Mus musculus Ints4 Integrator complex subunit 4

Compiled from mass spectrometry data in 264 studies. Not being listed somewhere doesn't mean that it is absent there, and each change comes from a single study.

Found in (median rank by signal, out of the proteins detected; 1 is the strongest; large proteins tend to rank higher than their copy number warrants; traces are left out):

* intestinal epithelial cells — #580 of 7300 (1 study)
* embryo head — #900 of 7400 (1 study)
* MIN6 cells — #1000 of 8300 (1 study)
* Th17 cells — #890 of 6000 (1 study)
* spermatocytes — #1400 of 7000 (1 study)
* B cells — #1400 of 6800 (2 studies, 780 to 2000)
* blood progenitor cells — #1600 of 8300 (1 study)
* activated CD4+ T cells — #1300 of 4600 (2 studies, 1000 to 1500)
* B16-F10 cells — #1600 of 7400 (1 study)
* embryo — #1400 of 5700 (1 study)
* head — #1500 of 5800 (1 study)
* activated B cells — #1700 of 7800 (2 studies, 1600 to 1800)
* spinal cord macrophages — #1800 of 8400 (1 study)
* primary neurons — #1900 of 9200 (1 study)
* somites — #1700 of 7500 (1 study)
* anterior presomitic mesoderm — #1800 of 7500 (1 study)
* Th2 cells — #1800 of 7200 (2 studies, 1600 to 2000)
* spleen B cells — #1600 of 5900 (2 studies, 1600 to 1700)
* T cells — #1700 of 6100 (3 studies, 1500 to 3300)
* posterior presomitic mesoderm — #1900 of 7400 (1 study)
* lymph node T cells — #2000 of 7000 (1 study)
* ML-1 cells — #2000 of 7000 (1 study)
* retinal progenitor cells — #1700 of 4700 (1 study)
* cytotoxic T cells — #2000 of 6600 (5 studies, 2000 to 2500)
* naive CD4+ T cells — #1600 of 4200 (2 studies, 1400 to 1900)
* spermatogonia — #1900 of 5900 (2 studies, 1200 to 2700)
* AML cells — #2000 of 5600 (1 study)
* MutuDC cells — #2200 of 6400 (1 study)
* gastruloids — #1900 of 5000 (1 study)
* neocortex — #2000 of 5100 (1 study)
* colon epithelium (Mus musculus with Citrobacter rodentium) — #2300 of 6300 (1 study)
* Ba/F3 cells — #2100 of 5300 (2 studies)
* preCFU-E bone marrow progenitors — #1900 of 4400 (1 study)
* preMegE bone marrow progenitors — #1900 of 4200 (1 study)
* B16 cells — #2200 of 5600 (1 study)
* cortical neurons (Mus musculus with West Nile virus) — #2000 of 4800 (1 study)
* MEF cells — #2100 of 5100 (1 study)
* forebrain excitatory neurons — #2000 of 4700 (1 study)
* mini-oocytes — #2400 of 6000 (1 study)
* fetal liver HSPCs — #1900 of 3800 (1 study)
* muscle satellite cells — #1600 of 2700 (1 study)
* pluripotent stem cells — #2600 of 7000 (1 study)
* KP-1 cells — #1900 of 3600 (1 study)
* fibroblasts — #2500 of 6400 (2 studies, 2200 to 2900)
* iKras PDAC cells — #2300 of 5100 (1 study)
* round spermatids — #2600 of 6100 (2 studies, 1800 to 3300)
* bEnd.3 cells — #2500 of 5600 (1 study)
* spinal cord stem cell cultures — #2300 of 4900 (1 study)
* bone marrow pro/pre-B cells — #2200 of 4200 (1 study)
* neural stem cells — #2100 of 4000 (3 studies, 2100 to 2900)
* thymus — #3000 of 7900 (2 studies, 2700 to 3300)
* LLC cells — #2500 of 5500 (1 study)
* pancreatic epithelial cells — #2500 of 5400 (1 study)
* activated splenocytes — #2400 of 5000 (1 study)
* lung neutrophils — #2200 of 4200 (1 study)
* embryonic stem cells — #2400 of 5000 (23 studies, middle half 1700 to 2700)
* primary myoblasts — #2200 of 4100 (1 study)
* NIH-3T3 cells — #2900 of 6800 (3 studies, 2600 to 4500)
* CD8+ T cells — #2900 of 6800 (9 studies, middle half 1700 to 3300)
* Hepa 1-6 cells — #3100 of 7800 (1 study)
* microglia — #3100 of 7400 (3 studies, 1500 to 5500)
* naive CD8+ T cells — #2500 of 4700 (2 studies, 2200 to 2700)
* preosteoclasts — #2700 of 5600 (1 study)
* hepatoma cells — #3300 of 8600 (1 study)
* bone marrow-derived macrophages — #2900 of 6400 (4 studies, 2500 to 4100)
* colon epithelial cells — #2700 of 5800 (4 studies, 1600 to 3300)
* CD4+ T cells — #3000 of 7100 (7 studies, 1700 to 3500)
* glomeruli — #3600 of 9700 (1 study)
* kidney medullary cells — #2300 of 4200 (1 study)
* embryonic fibroblasts — #2900 of 6600 (14 studies, middle half 2500 to 3600)
* E0771 cells — #2800 of 6000 (1 study)
* ileum — #2900 of 6100 (1 study)
* bone marrow neutrophils — #2400 of 4200 (1 study)
* mIMCD-3 cells — #2700 of 5100 (2 studies)
* distal colon — #2900 of 6000 (1 study)
* KPK cells — #2300 of 3700 (1 study)
* lung adenocarcinoma cells — #2800 of 5500 (1 study)
* podocytes — #3300 of 7400 (1 study)
* inhibitory forebrain neurons — #2400 of 3800 (1 study)
* spleen — #3500 of 7800 (8 studies, middle half 3400 to 4600)
* immortalized bone marrow-derived macrophages — #2800 of 5100 (3 studies, 1700 to 3300)
* proximal colon — #3000 of 5900 (1 study)
* liver sinusoidal endothelial cells — #3200 of 6500 (1 study)
* intestinal organoids — #2900 of 5300 (2 studies, 2200 to 3500)
* cancer-associated fibroblasts — #2900 of 5500 (1 study)
* N9 microglia — #3200 of 6300 (1 study)
* NSC-34 cells — #3200 of 6300 (1 study)
* blood basophils — #2400 of 3700 (1 study)
* hematopoietic progenitor cells — #3300 of 6600 (1 study)
* bone marrow monocytes — #2600 of 4100 (1 study)
* J774A.1 cells — #3100 of 5900 (1 study)
* lung tumor — #2900 of 5000 (2 studies, 2200 to 3500)
* full-grown oocytes — #2700 of 4200 (1 study)
* natural killer cells — #2800 of 4600 (2 studies)
* liver endothelial cells — #2700 of 4100 (1 study)
* retina — #3500 of 6500 (2 studies, 3100 to 3800)
* dentate gyrus — #3000 of 4700 (1 study)
* bone marrow inflammatory monocytes — #3500 of 6700 (1 study)
* peritoneal exudate cells — #3000 of 4700 (1 study)
* marginal zone B cells — #3000 of 4900 (1 study)
* splenic marginal zone B cells — #3000 of 4900 (1 study)
* forebrain — #3800 of 7600 (1 study)
* LM3 cells — #3300 of 5800 (1 study)
* skin fibroblasts — #3200 of 5400 (1 study)
* pancreatic islets — #3700 of 7200 (4 studies, 3300 to 4600)
* RAW264.7 cells — #3200 of 5300 (3 studies, 3000 to 3600)
* T-cell blasts — #2900 of 4100 (1 study)
* liver — #3800 of 7300 (17 studies, middle half 3200 to 4600)
* immortalized macrophages — #3100 of 4900 (1 study)
* BMA3.1A7 cells — #3300 of 5500 (1 study)
* embryonic cerebral cortex — #3500 of 6200 (2 studies, 2800 to 4300)
* cortical neurons — #3500 of 6000 (3 studies, 2100 to 4200)
* lung — #4100 of 8200 (6 studies, 2100 to 5500)
* peritoneal mast cells — #3100 of 4700 (1 study)
* blastocyst — #3300 of 5100 (2 studies, 2500 to 4000)
* Hoxb8 progenitor cells — #3200 of 4800 (1 study)
* IMG microglial cells — #4100 of 7700 (2 studies, 3600 to 4600)
* kidney — #4000 of 7400 (6 studies, 2400 to 5100)
* MH22a cells — #3700 of 6300 (1 study)
* Neuro-2a cells — #4000 of 7200 (2 studies, 3400 to 4500)
* testis — #4000 of 7200 (5 studies, 2800 to 5400)
* cortical GFP-negative cells — #3200 of 4700 (1 study)
* macrophages — #3500 of 5500 (2 studies, 3300 to 3600)
* CGR8 cells — #3600 of 6000 (1 study)
* pancreatic cancer organoids — #3400 of 5100 (1 study)
* blood myeloid cells — #3700 of 6000 (1 study)
* cerebellum — #4000 of 6900 (1 study)
* ovary — #4000 of 6900 (2 studies, 2600 to 5300)
* hepatocytes — #4100 of 7100 (2 studies, 3600 to 4500)
* BV-2 cells — #4100 of 7100 (2 studies, 3700 to 4400)
* mast cells — #3900 of 6600 (1 study)
* C2C12 cells — #3800 of 6100 (2 studies, 3100 to 4600)
* forearm bone — #4000 of 6400 (1 study)
* spinal cord neural stem cells — #3700 of 5400 (1 study)
* striatum — #4700 of 8800 (1 study)
* subcutaneous adipose tissue — #4700 of 8700 (1 study)
* paw skin — #4200 of 6900 (2 studies, 4100 to 4300)
* femur — #4100 of 6200 (1 study)
* γδT17 cells — #4000 of 6100 (1 study)
* muscle stem cells — #4300 of 6900 (1 study)
* cortex — #4300 of 6700 (1 study)
* astrocytes — #4100 of 6100 (1 study)
* pancreas — #4500 of 7400 (2 studies, 4400 to 4600)
* visceral adipose tissue — #4900 of 8700 (1 study)
* cortical astrocytes — #4200 of 6500 (1 study)
* brain — #5000 of 8900 (4 studies, 3400 to 5300)
* kidney glomerulus — #5000 of 8800 (1 study)
* pelvis — #4200 of 6100 (1 study)
* hippocampus — #4400 of 6800 (1 study)
* colon — #5100 of 8800 (3 studies, 4900 to 5600)
* thoracic aorta — #4900 of 7900 (1 study)
* glomerulus — #4700 of 7200 (2 studies, 4000 to 5400)
* peritoneal macrophages — #4600 of 6800 (1 study)
* hippocampal neurons — #5000 of 8000 (1 study)
* brown adipose tissue — #5200 of 7900 (1 study)

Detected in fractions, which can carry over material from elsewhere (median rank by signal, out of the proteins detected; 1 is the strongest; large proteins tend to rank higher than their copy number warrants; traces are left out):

* embryonic stem cells, nuclear extract — #380 of 3800 (1 study)
* liver, pericentric heterochromatin — #480 of 2100 (1 study)
* C2C12 cells, nucleus — #800 of 5800 (1 study)
* liver, nucleus — #630 of 2800 (1 study)
* embryonic stem cells, chromatin — #740 of 3500 (3 studies, 570 to 2000)
* pluripotent stem cells, chromatin — #970 of 5600 (1 study)
* early differentiated embryonic stem cells, chromatin — #870 of 4200 (1 study)
* brain, pericentric heterochromatin — #740 of 2800 (1 study)
* epiblast stem cells, chromatin — #940 of 4000 (1 study)
* brain, nucleus — #890 of 3100 (1 study)
* brain endothelial cells, extracellular vesicles — #1100 of 4900 (1 study)
* embryonic stem cells, nucleus — #1700 of 6700 (1 study)

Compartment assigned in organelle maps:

* nucleus, non-chromatin — E14TG2a cells
* nucleus, including nuclear pore complex — cortical neurons
* nucleus — liver

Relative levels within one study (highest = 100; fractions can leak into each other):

* microglia 100, BV-2 cells 40, cultured microglia 15
* fractions of neural stem cells: nucleus 100, whole 45, cytosol 25

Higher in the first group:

* blastocyst vs full-grown oocyte, in blastocysts from C57BL/6J female x PWK/PhJ male mice, cultured in vitro from 8-cell embryos vs full-grown oocytes of C57BL/6J female mice: quantified only in Blastocyst (n=2)
* wild-type C. rodentium-attached cells (6 dpi) vs uninfected, in EpCAM+ colonic epithelial cells sorted from distal colon of C57BL/6 mice: 1.5x (n=3)
* CRM12 C. rodentium-attached cells (6 dpi) vs uninfected, in EpCAM+ colonic epithelial cells sorted from distal colon of C57BL/6 mice: 1.4x (n=3)
* day 3 vs day 0 of reprogramming, wild-type, in mouse embryonic fibroblasts and early iPSC colonies during reprogramming with Yamanaka factors: 1.7x (n=3)
* Ndufs4 knockout vs non-targeting control, in allograft tumors of mouse melanoma cells grown in C57BL/6 mice: 1.3x (n=4)
* 4F mini-oocytes (day 21) vs in vivo fully grown oocytes, in oocyte-like cells (mini-oocytes) induced in culture from mouse embryonic stem cells vs fully grown oocytes collected from ovaries of mice: 2x (n=3)
* 8F mini-oocytes (day 21) vs in vivo fully grown oocytes, in oocyte-like cells (mini-oocytes) induced in culture from mouse embryonic stem cells vs fully grown oocytes collected from ovaries of mice: 2.2x (n=3)

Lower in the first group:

* Compound 27 Elovl1 inhibitor (5 days) vs vehicle, in cytoplasmic fraction of bone marrow cells from INR leukemic mice co-cultured with bone marrow endothelial cells: 1.8x (n=3)
* 4 weeks vs 1 week of age, in brain of C57BL/6J mice: 1.7x (n=9)
* day 4 neutrophils vs day 0 progenitors, control cells, in neutrophils differentiated from mouse Hoxb8 cells for 4 days vs mouse Hoxb8 cell-derived progenitors, before differentiation: 2x (n=3)
* high-fat diet-induced obesity vs chow-fed control, in inguinal white adipose tissue of adult male C57BL/6J mice: quantified only in chow control (n=5)
* differentiated enterocyte-like state (Wnt inhibition with IWP-2) vs crypt-like state (Wnt stimulation with CHIR99021), in mini-gut organoids grown from mouse Lgr5+ intestinal stem cells in Matrigel: 1.9x (n=3)
* differentiated (Wnt inhibition, IWP-2) vs crypt-like (Wnt stimulation, CHIR99021), in mini-gut organoids grown in Matrigel from mouse Lgr5+ intestinal stem cells: 2x (n=3)
* 4-OHT-induced Cdk8 deletion (Cdk8/19 knockout) vs ethanol vehicle, in small intestinal organoids from VillinCreER T2 Cdk8 flox/flox Cdk19 knockout mice: 1.5x (n=3)
* 4 weeks vs 1 week of age, in kidney of C57BL/6J mice: 2.3x (n=10)
* Slc33a1 knockout with empty vector vs Slc33a1 cDNA add-back, in Slc33a1 knockout KPK mouse lung cancer cells: 1.4x (n=3)
* IL-4 vs untreated, in cultured primary mouse mast cells: 1.6x (n=4)
* IgE and IL-4 vs untreated, in cultured primary mouse mast cells: 2.2x (n=4)
* IL-4 and IL-33 vs untreated, in cultured primary mouse mast cells: 1.7x (n=4)
* IgE, IL-4 and IL-33 vs untreated, in cultured primary mouse mast cells: 1.8x (n=4)

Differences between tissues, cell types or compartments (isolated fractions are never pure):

* kidney vs liver, ZT4, in Mus musculus nuclear extract: 2.5x lower (n=3)
* kidney vs liver, ZT7, in Mus musculus nuclear extract: 2.1x lower (n=3)
* liver vs brain, in Mus musculus: 1.4x higher (n=2)
* lung vs liver, ZT7, in Mus musculus nuclear extract: 2.4x lower (n=3)
* nucleus vs whole cell input, in mouse neural stem cells: 2.3x higher (n=4)
* nucleus vs cytosol, in mouse neural stem cells: 3.7x higher (n=4)

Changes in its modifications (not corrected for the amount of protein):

* S345 phosphorylation (Q8CIM8): human ULK1 re-expression vs vector control, both starved in HBSS, in ULK1/ULK2 double knockout mouse embryonic fibroblasts: 15x higher (n=5)
* S346 phosphorylation (Q8CIM8): human ULK1 re-expression vs vector control, both starved in HBSS, in ULK1/ULK2 double knockout mouse embryonic fibroblasts: 12x higher (n=5)